**Rattus norvegicus Cetn4 – Centrin 4**

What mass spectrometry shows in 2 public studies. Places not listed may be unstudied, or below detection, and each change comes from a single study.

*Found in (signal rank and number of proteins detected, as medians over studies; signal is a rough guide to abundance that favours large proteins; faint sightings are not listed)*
- spermatids | rank 2100 of 4200 (1 study)
- spermatocytes | rank 2600 of 4300 (1 study)
- testis | rank 3600 of 5600 (1 study)